Nicotinate phosphoribosyltransferase (pncB) in Escherichia coli [P18133]

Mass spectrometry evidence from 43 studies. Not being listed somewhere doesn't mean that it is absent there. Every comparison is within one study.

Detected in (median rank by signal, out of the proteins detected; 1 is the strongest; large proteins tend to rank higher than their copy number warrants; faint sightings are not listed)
- cultured cells (Escherichia coli with Escherichia virus T7) — rank 730 of 2700 (1 study)
- cultured cells — rank 640 of 1900 (36 studies, middle half 530 to 890)
- biofilm — rank 1300 of 2400 (1 study)

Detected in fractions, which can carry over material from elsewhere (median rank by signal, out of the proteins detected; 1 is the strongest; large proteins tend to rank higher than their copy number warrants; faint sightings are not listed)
- cultured cells, protein aggregates — rank 31 of 2400 (1 study)
- culture medium (Escherichia phage lambda with Escherichia coli) — rank 260 of 1500 (1 study)
- cultured cells, membrane vesicles, gradient fraction 10 — rank 330 of 1100 (1 study)
- cultured cells, membrane vesicles — rank 390 of 1500 (1 study)
- cultured cells, membrane vesicles, gradient fraction 8 — rank 500 of 2000 (1 study)
- cultured cells, soluble fraction — rank 580 of 2100 (1 study)

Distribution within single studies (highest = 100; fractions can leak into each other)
- fractions of cultured cells: membrane vesicles 100, membrane vesicles, gradient fraction 8 97, membrane vesicles, gradient fraction 10 82, membrane vesicles, gradient fraction 7 76, down to membrane vesicles, gradient fraction 3 46

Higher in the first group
- 45 min outgrowth vs stationary phase (0 min), in Escherichia coli K-12 cells growing in LB: quantified only in 45 min (n=2)
- 90 min outgrowth vs stationary phase (0 min), in Escherichia coli K-12 cells growing in LB: quantified only in 90 min (n=2)
- tolC ybjP double deletion vs wild type, stationary phase, in Escherichia coli BW25113 cells grown in Mueller Hinton broth, stationary phase: 1.5-fold (n=3)
- Resc4 expression vs natural metC expression, in soluble fraction of E. coli delta metC cells grown in minimal medium to stationary phase: 1.8-fold (n=3)

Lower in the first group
- carbon starvation (4 h in M9 salts without carbon) vs exponential growth in LB, in Escherichia coli K-12 cultures grown in LB: 2.7-fold (n=2)
- exponential phase vs lag phase, in Escherichia coli K-12 DH5α cells grown in M9LB medium: 1.5-fold (n=3)
- sdsR deletion vs wild type, in Escherichia coli K-12 MG1655 cells grown in Gutnick minimal medium and nitrogen-starved for 24 h: 1.4-fold (n=3)
- evolved K4Me1 vs K4e parental strain, during mevalonate production, in engineered formatotrophic Escherichia coli K4 strains carrying the mevalonate pathway plasmid: 2.1-fold (n=4)
- K4M* strain vs K4e parental strain, in engineered formatotrophic Escherichia coli K4 strains: 3.3-fold (n=3)
- evolved K4Me1 vs K4e parental strain, in engineered formatotrophic Escherichia coli K4 strains: 3.1-fold (n=3)

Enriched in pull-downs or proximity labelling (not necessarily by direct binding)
- phosphohistidine analog probe pull-down vs methyl control probe pull-down, in photoaffinity probe streptavidin pull-downs from Escherichia coli K-12 lysate: 20-fold (n=3)